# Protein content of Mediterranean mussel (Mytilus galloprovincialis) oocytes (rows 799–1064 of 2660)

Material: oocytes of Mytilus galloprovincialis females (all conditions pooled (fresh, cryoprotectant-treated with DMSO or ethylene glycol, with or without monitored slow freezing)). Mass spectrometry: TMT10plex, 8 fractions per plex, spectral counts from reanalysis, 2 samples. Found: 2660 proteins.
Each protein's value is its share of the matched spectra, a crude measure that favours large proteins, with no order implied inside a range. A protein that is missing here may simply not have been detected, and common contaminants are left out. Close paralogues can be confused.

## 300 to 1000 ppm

| gene | name |
| --- | --- |
| MGAL_10B003077 | Microtubule-associated protein RP/EB family member 1 |
| MGAL_10B092394B | KOW domain-containing protein |
| MGAL_10B093850 | acid phosphatase |

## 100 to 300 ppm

| gene name | name |
| --- | --- |
| AM593_04477 | Large ribosomal subunit protein uL14 |
| AM593_05325 | Large ribosomal subunit protein uL15 |
| AM593_06205 | Uncharacterized protein |
| COII | Cytochrome c oxidase subunit 2 |
| MGAL_10B000911 | Protein transport protein SEC23 |
| MGAL_10B001469 | Uncharacterized protein |
| MGAL_10B001793 | Niemann-Pick C2 protein |
| MGAL_10B002135 | carnitine O-palmitoyltransferase |
| MGAL_10B002775 | EF-hand domain-containing protein |
| MGAL_10B002933 | Endoplasmic reticulum resident protein 29 |
| MGAL_10B003056 | Neurocalcin delta |
| MGAL_10B003447 | Cellular nucleic acid-binding protein |
| MGAL_10B003567 | Large ribosomal subunit protein mL39 |
| MGAL_10B003662 | Alpha-galactosidase |
| MGAL_10B003874 | Dynactin 2 |
| MGAL_10B004099 | Lysosome-associated membrane glycoprotein 5 |
| MGAL_10B004795 | E2 ubiquitin-conjugating enzyme |
| MGAL_10B005038 | Syntenin-1 |
| MGAL_10B005683 | Small ribosomal subunit protein uS12 |
| MGAL_10B005995 | Nuclear pore complex protein Nup155 |
| MGAL_10B006427 | Phosphatidylinositol 4-kinase type 2 |
| MGAL_10B006669 | Dynein intermediate chain 1, axonemal |
| MGAL_10B007456 | Uncharacterized protein |
| MGAL_10B007668 | Uncharacterized protein |
| MGAL_10B007732 | K Homology domain-containing protein |
| MGAL_10B008283 | Holocytochrome c-type synthase |
| MGAL_10B008622 | Mitochondrial import inner membrane translocase subunit |
| MGAL_10B009221 | Betaine-homocysteine S-methyltransferase |
| MGAL_10B009662 | Transmembrane protein 59 |
| MGAL_10B010576 | Uncharacterized protein |
| MGAL_10B010794 | Nucleolin |
| MGAL_10B011234 | NADH dehydrogenase [ubiquinone] 1 alpha subcomplex subunit 2 |
| MGAL_10B012060 | Mab-21-like HhH/H2TH-like domain-containing protein |
| MGAL_10B012631 | Septin 7 |
| MGAL_10B012908 | Protein MIX23 |
| MGAL_10B013785 | Protein FAM136A |
| MGAL_10B013827 | Endoplasmic reticulum-Golgi intermediate compartment protein 1 |
| MGAL_10B013943 | 2,4-dienoyl-CoA reductase, mitochondrial |
| MGAL_10B014158 | Peroxisomal 3,2-trans-enoyl-CoA isomerase |
| MGAL_10B014199 | Amine oxidase domain-containing protein |
| MGAL_10B014335 | Transaldolase |
| MGAL_10B014760 | beta-N-acetylhexosaminidase |
| MGAL_10B015944 | Heterogeneous nuclear ribonucleoprotein A1/A3 |
| MGAL_10B017043 | Cell division control protein 42 |
| MGAL_10B017221 | Sulfhydryl light chain |
| MGAL_10B017415 | EF-hand domain-containing protein |
| MGAL_10B017460 | serine--tRNA ligase |
| MGAL_10B017601 | Cysteine synthase 1 |
| MGAL_10B017971 | Thioredoxin domain-containing protein |
| MGAL_10B018446 | phosphoenolpyruvate carboxykinase (GTP) |
| MGAL_10B018460 | Vitellogenin domain-containing protein |
| MGAL_10B019111 | ADP-ribosylation factor-like protein 8 |
| MGAL_10B019487 | Outer membrane protein insertion porin family |
| MGAL_10B019997 | Sushi domain-containing protein |
| MGAL_10B020091 | Small ribosomal subunit protein mS23 |
| MGAL_10B020169 | Minor histocompatibility antigen H13 |
| MGAL_10B020497 | Steroid 21-hydroxylase |
| MGAL_10B021357 | ATP-dependent Clp protease proteolytic subunit |
| MGAL_10B021373 | ABC-type glutathione-S-conjugate transporter |
| MGAL_10B021734 | 2,4-dienoyl-CoA reductase, mitochondrial |
| MGAL_10B022156 | Uncharacterized protein |
| MGAL_10B022620 | Cytochrome c oxidase assembly factor 3 mitochondrial coiled-coil domain-containing protein |
| MGAL_10B022977 | (S)-coclaurine N-methyltransferase |
| MGAL_10B023051 | Ras homolog gene family, member A |
| MGAL_10B023271 | ADP-dependent glucokinase |
| MGAL_10B024018 | Heterogeneous nuclear ribonucleoprotein A1/A3 |
| MGAL_10B024099 | ATP-dependent (S)-NAD(P)H-hydrate dehydratase |
| MGAL_10B024549 | Microtubule-associated protein 1 light chain |
| MGAL_10B024820 | Nuclear pore complex protein Nup98-Nup96 |
| MGAL_10B024828 | Carboxylic ester hydrolase |
| MGAL_10B025037 | Solute carrier family 44 (Choline transporter-like protein), member 1 |
| MGAL_10B025907 | Large ribosomal subunit protein eL21 |
| MGAL_10B026134 | Nucleobindin |
| MGAL_10B026587 | WD repeat-containing protein 61 |
| MGAL_10B026865 | Multiple coagulation factor deficiency protein 2 |
| MGAL_10B026929 | 40S ribosomal protein S27 |
| MGAL_10B027263 | small monomeric GTPase |
| MGAL_10B027368 | Reticulocalbin-3 |
| MGAL_10B027643 | Pre-mRNA-splicing factor CWC22 |
| MGAL_10B028288 | Ubiquinone biosynthesis protein |
| MGAL_10B028425 | sphingomyelin phosphodiesterase |
| MGAL_10B028707 | Cadherin domain-containing protein |
| MGAL_10B028926 | Carbohydrate sulfotransferase |
| MGAL_10B029602 | Metaxin |
| MGAL_10B030098 | Splicing factor 3B subunit 3 |
| MGAL_10B030911 | Stathmin |
| MGAL_10B031059 | Ras-related protein Rab-14 |
| MGAL_10B032222 | Regulator of nonsense transcripts 1 |
| MGAL_10B032605 | Signal peptidase complex catalytic subunit SEC11 |
| MGAL_10B032754 | Maleylacetoacetate isomerase |
| MGAL_10B033051 | calcium/calmodulin-dependent protein kinase |
| MGAL_10B033314 | Ribose-5-phosphate isomerase |
| MGAL_10B033372 | G-protein coupled receptors family 3 profile domain-containing protein |
| MGAL_10B033617 | Ras-related protein Rab-25 |
| MGAL_10B033792 | Signal recognition particle subunit SRP68 |
| MGAL_10B033827 | Methyltransferase FkbM domain-containing protein |
| MGAL_10B034694 | Very low-density lipoprotein receptor |
| MGAL_10B034808 | Synaptotagmin-1 |
| MGAL_10B034914 | thioredoxin-disulfide reductase (NADPH) |
| MGAL_10B035208 | ER membrane protein complex subunit 4 |
| MGAL_10B035565 | Calpain-5 |
| MGAL_10B036035 | MOSC domain-containing protein |
| MGAL_10B036220 | Dolichol-phosphate mannosyltransferase subunit 1 |
| MGAL_10B036253 | LEM domain-containing protein |
| MGAL_10B036299 | Acyl-coenzyme A oxidase |
| MGAL_10B036646 | G-protein coupled receptors family 2 profile 2 domain-containing protein |
| MGAL_10B036843 | Ras-related protein Rab-36 |
| MGAL_10B037066 | Mitochondrial import inner membrane translocase subunit |
| MGAL_10B037494 | ADAM10 endopeptidase |
| MGAL_10B037902 | Translocon-associated protein subunit alpha |
| MGAL_10B038442 | Serine/threonine-protein phosphatase |
| MGAL_10B038450 | Cation-dependent mannose-6-phosphate receptor |
| MGAL_10B039027 | small monomeric GTPase |
| MGAL_10B039860 | DNA (cytosine-5)-methyltransferase |
| MGAL_10B039958 | FAM20 C-terminal domain-containing protein |
| MGAL_10B040323 | 26S proteasome non-ATPase regulatory subunit 6 |
| MGAL_10B040977 | Uncharacterized protein |
| MGAL_10B041230 | Transmembrane 9 superfamily member |
| MGAL_10B041287 | Mitochondrial fission 1 protein |
| MGAL_10B041564 | FAS1 domain-containing protein |
| MGAL_10B042570 | NADH dehydrogenase [ubiquinone] 1 alpha subcomplex subunit 9, mitochondrial |
| MGAL_10B042676 | Iron-sulfur cluster assembly enzyme ISCU |
| MGAL_10B042736 | Small ribosomal subunit protein mS26 |
| MGAL_10B042912 | Mitochondrial cytochrome c oxidase subunit VIc/VIIs domain-containing protein |
| MGAL_10B042933 | Metalloendopeptidase |
| MGAL_10B044372 | Large subunit ribosomal protein L24 |
| MGAL_10B044592 | Myosin I |
| MGAL_10B044652 | Large ribosomal subunit protein mL46 |
| MGAL_10B045317 | Aladin |
| MGAL_10B045566 | Uncharacterized protein |
| MGAL_10B045582 | Uncharacterized protein |
| MGAL_10B045916 | Deubiquitinating enzyme eIF3f |
| MGAL_10B046120 | Kinesin-like protein 6 |
| MGAL_10B046217 | Polypeptide N-acetylgalactosaminyltransferase |
| MGAL_10B047065 | AP-1 complex subunit gamma |
| MGAL_10B047928 | Complex 1 LYR protein domain-containing protein |
| MGAL_10B047999 | Endothelin-converting enzyme 1 |
| MGAL_10B048134 | Ribosomal protein L19 |
| MGAL_10B048721 | NIPSNAP domain-containing protein |
| MGAL_10B048827 | Translation initiation factor 4G |
| MGAL_10B049408 | Ras-related protein Rab-35 |
| MGAL_10B049415 | DnaJ homolog subfamily A member 2 |
| MGAL_10B049479 | LDLR chaperone MESD |
| MGAL_10B049670 | Methyltransferase type 11 domain-containing protein |
| MGAL_10B050885 | Apple domain-containing protein |
| MGAL_10B051120 | Large ribosomal subunit protein uL22 |
| MGAL_10B051379 | Aspartate--tRNA ligase, cytoplasmic |
| MGAL_10B051678 | Plasminogen activator inhibitor 1 RNA-binding protein |
| MGAL_10B052836 | High mobility group protein B1 |
| MGAL_10B053420 | 26S proteasome non-ATPase regulatory subunit 4 |
| MGAL_10B053531 | Eukaryotic translation initiation factor 3 subunit K |
| MGAL_10B054994 | Copine-3 |
| MGAL_10B055166 | Probable aminopeptidase NPEPL1 |
| MGAL_10B055267 | Synaptotagmin-14/16 |
| MGAL_10B055447 | Eukaryotic translation initiation factor 2 subunit 1 |
| MGAL_10B055686 | Sulfide:quinone oxidoreductase, mitochondrial |
| MGAL_10B055719 | Flotillin |
| MGAL_10B055906 | MIR domain-containing protein |
| MGAL_10B055913 | Nuclear pore complex protein Nup133 |
| MGAL_10B056274 | P-type Cu(+) transporter |
| MGAL_10B056533 | Strictosidine synthase conserved region domain-containing protein |
| MGAL_10B057289 | Translation initiation factor 4G |
| MGAL_10B057599 | RRM domain-containing protein |
| MGAL_10B057739 | ER membrane protein complex subunit 1 |
| MGAL_10B058403 | Syntaxin-7 |
| MGAL_10B058650 | Uncharacterized protein |
| MGAL_10B058728 | Golgin subfamily B member 1 |
| MGAL_10B060659 | DNA polymerase |
| MGAL_10B061111 | F-box and WD-40 domain protein 1/11 |
| MGAL_10B062815 | Echinoderm microtubule-associated protein-like 1/2 |
| MGAL_10B062882 | Sarcoplasmic reticulum histidine-rich calcium-binding protein |
| MGAL_10B063137 | Centrosomal protein CEP41 |
| MGAL_10B063494 | Uncharacterized protein |
| MGAL_10B063620 | ZP domain-containing protein |
| MGAL_10B063663 | FERM domain-containing protein 8 |
| MGAL_10B063698 | Cytochrome c oxidase assembly factor 6 |
| MGAL_10B063718 | 3-hydroxyacyl-CoA dehydrogenase |
| MGAL_10B063916 | Protein OS-9 |
| MGAL_10B063961 | Nascent polypeptide-associated complex subunit alpha |
| MGAL_10B064227 | Uncharacterized protein |
| MGAL_10B064668 | 3-hydroxyanthranilate 3,4-dioxygenase |
| MGAL_10B064878 | Small ribosomal subunit protein mS31 |
| MGAL_10B065152 | Kynurenine/alpha-aminoadipate aminotransferase, mitochondrial |
| MGAL_10B065237 | Tubulin beta chain |
| MGAL_10B065489 | Glycine hydroxymethyltransferase |
| MGAL_10B065852 | NADH dehydrogenase (Ubiquinone) 1 beta subcomplex subunit 8 |
| MGAL_10B065926 | Glutathione S-transferase kappa |
| MGAL_10B066205 | Uncharacterized protein |
| MGAL_10B066262 | Cytochrome P450, family 20, subfamily A |
| MGAL_10B066593 | Proteasomal ubiquitin receptor ADRM1 |
| MGAL_10B066744 | Proteasome subunit beta |
| MGAL_10B066831 | Prolyl endopeptidase |
| MGAL_10B066949 | Mitochondrial potassium channel ATP-binding subunit |
| MGAL_10B067215 | Peptidase M3A/M3B catalytic domain-containing protein |
| MGAL_10B067766 | Programmed cell death 8 (Apoptosis-inducing factor) |
| MGAL_10B067768 | Translocon-associated protein subunit gamma |
| MGAL_10B068134 | 2-oxoisovalerate dehydrogenase E1 component beta subunit |
| MGAL_10B068735 | mRNA export factor |
| MGAL_10B068796 | Thioredoxin domain-containing protein |
| MGAL_10B069027 | EF-hand domain-containing protein |
| MGAL_10B069418 | Sodium/potassium-transporting ATPase subunit beta |
| MGAL_10B070705 | Pyruvate, water dikinase |
| MGAL_10B071309 | Transforming growth factor-beta-induced protein |
| MGAL_10B071490 | Oxaloacetate tautomerase FAHD1, mitochondrial |
| MGAL_10B072841 | prostaglandin-endoperoxide synthase |
| MGAL_10B072863 | Alanine--glyoxylate aminotransferase 2, mitochondrial |
| MGAL_10B073122 | Clathrin light chain |
| MGAL_10B073146 | Sphingosine-1-phosphate lyase 1 |
| MGAL_10B073646 | Xaa-Pro aminopeptidase |
| MGAL_10B073703 | Presequence protease |
| MGAL_10B073902 | GDP-fucose protein O-fucosyltransferase 2 |
| MGAL_10B074154 | Testis-expressed sequence 264 protein |
| MGAL_10B074330 | Phospholipase D3/4 |
| MGAL_10B074680 | Nuclear migration protein nudC |
| MGAL_10B074798 | Translocation protein SEC63 |
| MGAL_10B075248 | Protein sleepless |
| MGAL_10B075508 | Myosin regulatory light chain 12 |
| MGAL_10B075682 | protein-tyrosine-phosphatase |
| MGAL_10B076686 | Apple domain-containing protein |
| MGAL_10B076775 | Thioredoxin domain-containing protein 10 |
| MGAL_10B076934 | Signal peptidase complex subunit 3 |
| MGAL_10B077096 | DUF268 domain-containing protein |
| MGAL_10B077121 | Thioredoxin domain-containing protein 12 |
| MGAL_10B077300 | Translation initiation factor 4E |
| MGAL_10B078246 | Uncharacterized protein |
| MGAL_10B078302 | Deoxyribose-phosphate aldolase |
| MGAL_10B078552 | Plasminogen receptor (KT) |
| MGAL_10B078664 | Integrin beta 1 |
| MGAL_10B078833 | Serine/threonine-protein kinase receptor |
| MGAL_10B079156 | Spectrin beta chain |
| MGAL_10B079328 | Calcium binding protein 39 |
| MGAL_10B082617 | Ribosome-binding protein 1 |
| MGAL_10B082932 | Lectin, mannose-binding 2 |
| MGAL_10B083993 | Probable 2-oxoglutarate dehydrogenase E1 component DHKTD1 |
| MGAL_10B084041 | Signal recognition particle receptor subunit beta |
| MGAL_10B084078 | Pyruvate dehydrogenase phosphatase regulatory subunit |
| MGAL_10B084163 | Tudor domain-containing protein 1/4/6/7 |
| MGAL_10B084189 | (3R)-3-hydroxyacyl-CoA dehydrogenase |
| MGAL_10B084348 | Sialate O-acetylesterase |
| MGAL_10B084534 | EH domain-containing protein 1 |
| MGAL_10B084829 | Alpha-N-acetylglucosaminidase |
| MGAL_10B085742 | Calpain, invertebrate |
| MGAL_10B086143 | E3 SUMO-protein ligase RanBP2 |
| MGAL_10B086168 | Large ribosomal subunit protein eL34 |
| MGAL_10B086639 | Isocitrate dehydrogenase |
| MGAL_10B086862 | ER-derived vesicles protein |
| MGAL_10B087732 | 26S proteasome regulatory subunit N8 |
| MGAL_10B088056 | C-type lectin domain-containing protein |
| MGAL_10B088761 | RRM domain-containing protein |
| MGAL_10B088787 | Proteasome subunit alpha type-2 |
| MGAL_10B089487 | Cyclin-dependent kinase 1 |
| MGAL_10B089954 | Suppressor of tumorigenicity protein 13 |
| MGAL_10B090163 | Pumilio RNA-binding family |
| MGAL_10B090285 | Enoyl-CoA hydratase |
| MGAL_10B091594 | Elongation factor G, mitochondrial |
| MGAL_10B091605 | Myosin heavy chain |
| MGAL_10B092334B | Calponin-homology (CH) domain-containing protein |
| MGAL_10B092367A | TOM1-like protein 2 |
| MGAL_10B092435 | Y-box-binding protein 1 |
| MGAL_10B092860 | Metastasis-associated protein MTA |
| MGAL_10B093231 | Transcriptional coactivator p15 (PC4) C-terminal domain-containing protein |
| MGAL_10B093480 | Chromodomain-helicase-DNA-binding protein 4 |
| MGAL_10B094014 | type I protein arginine methyltransferase |